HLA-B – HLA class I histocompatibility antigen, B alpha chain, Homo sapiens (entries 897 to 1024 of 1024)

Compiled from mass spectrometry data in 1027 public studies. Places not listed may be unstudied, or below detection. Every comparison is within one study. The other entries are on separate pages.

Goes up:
human VCaP prostate cancer cells after 2 days in hormone-deprived medium | 1 nM R1881 for 28 h vs DMSO | quantified only in R1881 28 h (n=3)
human WaGa Merkel cell carcinoma cells | TA shRNA knockdown vs no knockdown, both with doxycycline for 9 days | 5.6-fold (n=3)
human WI-38 fibroblast cells | aging vs control | 2.7-fold

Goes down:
human 22Rv1 prostate cancer cells | long-term zinc treatment vs untreated | 5.2-fold (n=3)
human 22Rv1 prostate cancer cells vs human RWPE-1 benign prostate epithelial cells | 22Rv1 prostate cancer cells vs benign RWPE-1 cells, both in MEM | quantified only in RWPE-1 MEM (n=3)
human A549 lung adenocarcinoma cells pre-treated with interferon alpha | RTCB knockout vs non-targeting control, both pre-treated with interferon alpha | 4.3-fold (n=4)
adrenal gland tissue from children | adrenocortical tumour vs normal adrenal tissue | 1.8-fold (n=32)
primary human brain astrocytes cultured from healthy cortical tissue | SARS-CoV-2 infection vs mock | 2.1-fold (n=3)
primary human brain astrocytes cultured from healthy cortical tissue | HIV-1 and SARS-CoV-2 co-infection vs mock | 2.2-fold (n=3)
human BT-549 breast cancer cells vs human MCF-10A breast epithelial cells | BT-549 triple-negative breast cancer cells vs non-tumorigenic MCF-10A cells | 7.2-fold (n=9)
human Calu-3 cells | SARS-CoV-2 infection (24 h) vs mock | 2.1-fold (n=3)
human cultured cells | cysteine vs untreated | 2.2-fold (n=3)
normal human dermal fibroblasts cultured in vitro | conversion into adipocyte-like cells vs non-converted fibroblasts | 5.6-fold (n=6)
human HCT116 colorectal cancer cells | CSC-enriched spheroids in serum-free 3D culture vs adherent parental cells in serum-containing medium | 3.2-fold (n=3)
human HEK293 cells | BI03058451 (1 µM, 24 h) vs DMSO | 2-fold (n=3)
human HEK293 cells | cycloheximide (100 µg/ml, 24 h) vs DMSO | 1.8-fold (n=3)
human HEK293 cells | CC-885 (1 µM, 24 h) vs DMSO | 1.8-fold (n=3)
human HEK293T cells | DMAC1 knockout vs wild type | 1.8-fold (n=3)
human HEK293T cells | NDUFS2 knockout vs wild type | 1.8-fold (n=3)
human HFE145 gastric epithelial cells | IQGAP1 knockout vs parental | 4-fold (n=4)
human HFFF-TERT fibroblasts, cell-surface glycoprotein enrichment | vaccinia virus infection (18 h) vs mock | 1.5-fold (n=2)
human HL-60 cells | ATRA (10 µM, 72 h) vs no ATRA, wild type | 2.8-fold (n=2)
proliferative early-passage human IMR90 lung fibroblasts | Inflachromene (5 days) vs untreated | 2.5-fold (n=3)
human iPSC-derived cells carrying doxycycline-inducible NGN2, cultured feeder-free | day 7 of neuronal induction vs undifferentiated iPSCs | 1.7-fold (n=3)
human induced pluripotent stem cells 201B7 vs human dermal fibroblasts HDF1388 in culture | iPSC 201B7 vs parental dermal fibroblasts | 30-fold (n=3)
human K029A melanoma cells | pitavastatin plus GGPP vs pitavastatin alone, in BRAF-inhibitor resistant cells | 1.4-fold (n=3)
human LNCaP prostate cancer cells vs human RWPE-1 benign prostate epithelial cells | LNCaP prostate cancer cells vs benign RWPE-1 cells, both in MEM | 9.4-fold (n=3)
human macrophages cultured on type I collagen | M2a vs M1 polarization, both in 2D culture | 3-fold (n=2)
human macrophages cultured on type I collagen | M2a vs M1 polarization, both in 3D collagen gel | 4.4-fold (n=2)
human MDA-MB-231 breast cancer cells | CASP3 shRNA vs scrambled shRNA, 3 days after transduction | 1.4-fold (n=2)
extracellular vesicles secreted by human MOLM-14 acute myeloid leukemia cells | 100 nM crenolanib vs DMSO control | 1.5-fold (n=3)
extracellular vesicles secreted by human MOLM-14 acute myeloid leukemia cells | 10 nM crenolanib plus 50 nM HPI-1 vs DMSO control | 1.4-fold (n=3)
primary human monocyte-derived macrophages differentiated in vitro from blood CD14+ monocytes | M2a (M-CSF, then IL-4 and IL-13) vs M1 (GM-CSF, then LPS and IFN-γ) | 3-fold (n=4)
primary human monocyte-derived macrophages differentiated in vitro from blood CD14+ monocytes | M2c (M-CSF, then IL-10) vs M1 (GM-CSF, then LPS and IFN-γ) | 8.4-fold (n=4)
primary human myotubes differentiated in culture from skeletal muscle myoblasts in serum-free medium | day 10 vs day 1 of differentiation, without IGF1 | 1.8-fold (n=4)
human RD embryonal rhabdomyosarcoma cells | STAU1 knockdown vs control | quantified only in Control (n=3)
human RH-1 Ewing sarcoma cells with doxycycline-inducible EWSR1-FLI1 shRNA | doxycycline-induced EWSR1-FLI1 knockdown vs untreated | 2-fold (n=3)
human RWPE-1 benign prostate epithelial cells | KSFM vs MEM culture medium in RWPE-1 cells | 4.5-fold (n=3)
formalin-fixed paraffin-embedded soft tissue sarcoma tumours from patients | synovial sarcoma vs undifferentiated pleomorphic sarcoma | 4.8-fold (n=8)
human SW620 colorectal adenocarcinoma cells vs human SW480 colorectal adenocarcinoma cells | SW620 vs SW480 cells | 1.5-fold (n=3)
in vitro stimulated primary human T cells | chronic vs acute stimulation at day 8 | 1.5-fold (n=3)
human T-5H-FC#1 myxoid liposarcoma model cells transduced with lentiviral shRNA, grown as adherent monolayer cultures | GPX1 shRNA knockdown vs non-targeting control shRNA | 6.5-fold (n=3)
human THP-1 leukemia cells | ERAP1 inhibitor compound 3 (10 µM, 6 days) vs DMSO control | 2.9-fold (n=3)
human U1 promonocytic cells latently infected with HIV-1 | prostratin vs untreated | 1.5-fold (n=3)
human UM-Chor1 chordoma cells expressing Cas9 | TBXT-inhibiting DARPin D4 vs control DARPin E3_5, both with non-targeting sgRNA | 1.7-fold (n=3)
human UM-Chor1 chordoma cells expressing Cas9 | TBXT-inhibiting DARPin D4 vs control DARPin E3_5, both with IGFBP3 knockout | 1.5-fold (n=3)

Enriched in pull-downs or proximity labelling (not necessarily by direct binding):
anti-FLAG pull-downs from human 293FT cells | FLAG-SPSB1 pull-down vs empty vector pull-down | quantified only in SPSB1 bait (n=4)
anti-FLAG pull-downs from human 293GP cells | FLAG-RSK3 pull-down vs empty FLAG vector pull-down | quantified only in FLAG-RSK3 (n=3)
PhastID proximity-labeling streptavidin pull-downs from human A549 cells | wild-type KRAS PhastID pull-down vs no-bait control | quantified only in KRAS WT bait (n=3)
PhastID proximity-labeling streptavidin pull-downs from human A549 cells | KRAS G12C PhastID pull-down vs no-bait control | quantified only in KRAS G12C bait (n=3)
PhastID proximity-labeling streptavidin pull-downs from human A549 cells | KRAS G12D PhastID pull-down vs no-bait control | quantified only in KRAS G12D bait (n=3)
PhastID proximity-labeling streptavidin pull-downs from human A549 cells | KRAS G12V PhastID pull-down vs no-bait control | quantified only in KRAS G12V bait (n=3)
streptavidin pull-downs of biotinylated proteins from CD9-knockout human A549 lung epithelial cells | CD9-TurboID vs cytosolic TurboID, 30 min biotin | quantified only in CD9 uninfected 30 min (n=3)
surface-biotinylated proteins from immortalized human astrocyte cell line | biotin-labelled surface pull-down vs no-biotin control | quantified only in Astro biotin (n=3)
anti-FLAG pull-downs from human cells expressing FLAG-tagged constructs | RP11-433J24.5 microprotein pull-down vs FLAG control | quantified only in RP11-433J24.5 bait (n=3)
streptavidin pull-downs from human cells expressing MyrPalm-BirA* | biotin vs no biotin in MyrPalm-BirA* cells | quantified only in MyrPalm plus biotin (n=4)
streptavidin pull-downs from sucrose-gradient fractions of human cells expressing MyrPalm-BirA* | biotin vs no biotin in MyrPalm-BirA* cells | quantified only in MyrPalm plus biotin (n=3)
streptavidin pull-downs from sucrose-gradient fractions of human cells expressing MyrPalm-BirA* vs streptavidin pull-downs from sucrose-gradient fractions of human cells expressing BirA* | MyrPalm-BirA* with biotin vs non-targeted BirA* | quantified only in MyrPalm plus biotin (n=2)
streptavidin pull-downs of biotinylated proteins from human cells expressing TurboID constructs | TurboID-KCNK3 pull-down vs YFP or empty-vector control | 2.1-fold (n=4)
neutravidin pull-downs of clicked probe-labeled proteins from human epithelial cancer cells | x-alk-IAA probe with UV vs DMSO vehicle | quantified only in x-alk-IAA UV (n=4)
neutravidin pull-downs of clicked probe-labeled proteins from human epithelial cancer cells | x-alk-IAA probe with UV vs without UV | quantified only in x-alk-IAA UV (n=4)
anti-FLAG pull-downs from human HaCaT keratinocytes expressing FLAG-tagged dengue virus envelope protein | wild-type envelope pull-down vs control pull-down | 3.2-fold (n=3)
Sec61b pull-downs from human HEK293 cells | wild-type Sec61b pull-down vs control pull-down | quantified only in Sec61b WT (n=2)
Sec61b pull-downs from human HEK293 cells | wild-type Sec61b pull-down with ER stress-inducing drug vs control pull-down | quantified only in Sec61b WT + drug (n=2)
streptavidin pull-downs of biotinylated proteins from human HEK293 cells | APEX2-CFTR WT pull-down vs non-transfected cells | quantified only in APEX2-CFTR WT (n=3)
Strep-Tactin pull-downs from human HEK293 cells with doxycycline-induced tagged protein expression | SLC12A6 pull-down vs GFP-SH control pull-down | 12-fold (n=2)
antibody-guided proximity-labeling pull-downs from human HEK293T cells | anti-TOMM20 antibody vs control IgG | 15-fold (n=3)
anti-HA pull-downs from human HEK293T cells transiently transfected with plasmid | HA-ACKR3 pull-down vs empty plasmid mock pull-down | 8.8-fold (n=3)
streptavidin pull-downs of biotinylated proteins from human HEK293 T-REx cells expressing miniTurboID-V5 | PRICKLE2 miniTurboID vs miniTurboID alone | 3.2-fold (n=5)
anti-HA pull-downs from human HT29 colorectal cancer cells with doxycycline-induced transgene | POU5F1B-HA pull-down vs GFP control | quantified only in HT29 POU5F1B (n=3)
acyl-biotin exchange pull-downs from human umbilical vein endothelial cells (HUVEC) | hydroxylamine-treated vs no-hydroxylamine control, oleic acid-treated cells | quantified only in OA +HA (n=2)
anti-galectin-9 immunoprecipitates from human monocyte-derived dendritic cells vs anti-IgG isotype control immunoprecipitates from human monocyte-derived dendritic cells | galectin-9 IP vs isotype IgG IP | 9.1-fold (n=3)
XO44 probe pull-downs from human MV4-11 cells | 1 µM XO44 probe vs no probe (DMSO only) | 5.2-fold (n=2)
streptavidin pull-downs from patient-derived glioblastoma culture U3047MG | endocytosed biotinylated capture vs control capture, hypoxia | 19-fold (n=3)
streptavidin pull-downs from patient-derived glioblastoma culture U3017MG | surface-biotinylated capture vs control capture, hypoxia | 21-fold (n=3)
streptavidin pull-downs from patient-derived glioblastoma culture U3017MG | endocytosed biotinylated capture vs control capture, hypoxia | 9.7-fold (n=3)
KMT2A-rearranged B-cell precursor acute lymphoblastic leukemia patient-derived xenograft cells isolated from spleens of NSG mice | surface biotinylation pull-down vs non-biotinylated control | 31-fold (n=11)
biotin-neutravidin enrichments of photo-crosslinked, clicked proteins from human SJSA-1 osteosarcoma cells | probe PP-2 vs parent compound without probe | 2.4-fold (n=4)
NeutrAvidin pull-downs from polarized human T84 cell monolayers on transwell inserts | basolateral biotinylated pull-down vs non-biotinylated background | 180-fold (n=4)
pull-downs from human primary CD4+ T cells differentiated in culture into Th17 cells | anti-phospho-STAT3 (Y705) pull-down vs IgG control pull-down, scrambled siRNA | quantified only in Scrambled pSTAT3 (n=4)
surface-biotinylated proteins from human U-87 MG glioblastoma cells | biotin-labelled surface pull-down vs no-biotin control | quantified only in U87 biotin (n=3)
streptavidin pull-downs from human U87MG glioma cells | surface-biotinylated capture vs control capture, normoxia | 10-fold (n=3)
streptavidin pull-downs from human U87MG glioma cells | surface-biotinylated capture vs control capture, hypoxia | quantified only in Surface hypoxia (n=3)
streptavidin pull-downs from human U87MG glioma cells | endocytosed biotinylated capture vs control capture, normoxia | 5.8-fold (n=3)
streptavidin pull-downs from human U87MG glioma cells | endocytosed biotinylated capture vs control capture, hypoxia | quantified only in Endocytosed hypoxia (n=3)
anti-Cav-1 pull-downs from human XG-21 myeloma cells vs anti-IgG isotype control pull-downs from human XG-21 myeloma cells | Cav-1 pull-down vs IgG isotype control pull-down | 3.5-fold (n=5)

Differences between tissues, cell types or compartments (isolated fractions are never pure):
Homo sapiens | primary adipocytes vs stromal vascular fraction | 17-fold lower (n=7)
extracellular vesicles isolated by density gradient from postmortem brain tissue of individuals with Alzheimer's disease | density fraction 4 (endo-lysosomal-enriched EVs) vs fraction 1 (plasma membrane-enriched EVs) | 2-fold lower (n=8)
extracellular vesicles isolated by density gradient from postmortem brain tissue of individuals with Alzheimer's disease | density fraction 7 (mitochondria-enriched EVs) vs fraction 4 (endo-lysosomal-enriched EVs) | 1.7-fold lower (n=8)
extracellular vesicles isolated by density gradient from postmortem brain tissue of individuals with Alzheimer's disease | density fraction 8 vs fraction 1 | 6.2-fold lower (n=5)
archival FFPE triple-negative breast cancer tissue, laser-microdissected cellular neighborhoods | immune-enriched vs tumor-enriched cellular neighborhood | 1.6-fold lower (n=4)
Homo sapiens CD4+ T cells | membrane/organelle fraction vs cytosol, resting cells | 2.6-fold higher (n=3)
cortical brain tissue of healthy adult humans | isolated cerebral vessels vs bulk cortical tissue | 12-fold higher (n=4)
Homo sapiens | embryonic stem cells vs foreskin fibroblasts | quantified only in Fibroblasts (n=3)
laser-capture microdissected formalin-fixed lung tissue from humans | epithelium overlying fibroblastic foci vs IPF alveoli | 1.9-fold lower (n=11)
Homo sapiens | fibroblastic focus vs adjacent alveoli | 2.1-fold lower (n=6)
laser-capture microdissected formalin-fixed lung tissue from humans | fibroblastic foci vs IPF alveoli | 3.2-fold lower (n=12)
Homo sapiens | fibroblasts vs iPSCs | 12-fold higher (n=3)
Homo sapiens foreskin fibroblasts | nuclear vs cytoplasmic fraction, mock-infected | 6.2-fold lower (n=3)
Homo sapiens plasma membrane | HBMEC/ciB vs hCMEC/D3 plasma membrane | 8.9-fold lower (n=3)
Homo sapiens hCMEC/D3 cells | plasma membrane vs crude membrane in hCMEC/D3 cells | 1.5-fold higher (n=3)
Homo sapiens | immortalized HCMEC/D3 cells vs primary HBMVEC | 1.6-fold higher (n=3)
human HEK293T cells expressing cleavable epitope-tagged REEP5 | microsomes vs cell lysate | 2.3-fold higher (n=3)
human HEK293T cells expressing cleavable epitope-tagged SEC61b | microsomes vs cell lysate | 2-fold higher (n=3)
Homo sapiens | HepG2 cells vs PH5CH hepatocytes | 18-fold lower (n=3)
Homo sapiens | HLE cells vs PH5CH hepatocytes | 3.3-fold lower (n=3)
Homo sapiens | HUVECs vs iPSCs | 14-fold higher (n=3)
extracellular vesicles from conditioned medium of human Jurkat cells | 30,000 g pellet vs 10,000 g pellet | 2-fold higher (n=3)
extracellular vesicles from conditioned medium of human Jurkat cells | 100,000 g pellet vs 10,000 g pellet | 2.9-fold higher (n=3)
Homo sapiens | KURAMOCHI vs NIHOVCAR3 cells | 8.3-fold higher (n=6)
Homo sapiens | KURAMOCHI vs CAOV3 cells | 7.8-fold lower (n=6)
Homo sapiens | MCF-7 vs HEK293 cells | 4.5-fold lower (n=3)
Homo sapiens extracellular vesicles | MDA-MB-231 exosomes vs MCF7 exosomes | 17-fold higher (n=4)
extracellular vesicles from human MDA-MB-231 breast cancer cells | MoVes vs small EVs | 2-fold higher (n=3)
serum-free conditioned medium of human MRC5 lung fibroblasts | extracellular vesicle fraction vs soluble factor fraction | 5.5-fold higher (n=5)
Homo sapiens cell surface | RS4;11 B-ALL cells vs EBV B lymphoblastoid cells | 6.3-fold lower (n=3)
Homo sapiens | SCC-25 cells vs HSC-6 cells | 17-fold higher (n=3)
human SW480 colorectal cancer cells | small extracellular vesicles vs cell lysate | quantified only in SW480 sEV (n=3)
human SW480 colorectal cancer cells | large extracellular vesicles vs cell lysate | quantified only in SW480 lEV (n=3)
human SW480 colorectal cancer cells | small membrane-bound remnants vs cell lysate | quantified only in SW480 sMB-R (n=3)
human SW620 colorectal cancer cells | small extracellular vesicles vs cell lysate | quantified only in SW620 sEV (n=3)
human SW620 colorectal cancer cells | large extracellular vesicles vs cell lysate | quantified only in SW620 lEV (n=3)
human SW620 colorectal cancer cells | small membrane-bound remnants vs cell lysate | quantified only in SW620 sMB-R (n=3)
Homo sapiens trophectoderm stem cells | extracellular vesicles vs whole cell lysate | 8.4-fold higher (n=6)
Homo sapiens | whole adipose tissue vs stromal vascular fraction | 2.2-fold lower (n=7)

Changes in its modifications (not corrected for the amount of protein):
S352 phosphorylation (P01889): human RPE-1 retinal pigment epithelial cells | DYRK1A(WT)-SFB overexpression vs parental | 1.9-fold higher (n=4)
S352 phosphorylation (P01889): human RPE-1 retinal pigment epithelial cells | kinase-dead DYRK1A(K188R)-SFB vs wild-type DYRK1A-SFB overexpression | 1.6-fold lower (n=4)
S66 phosphorylation (P01889): human MM.1S multiple myeloma cells | z-VAD-FMK added to carfilzomib vs carfilzomib alone | 3-fold higher (n=3)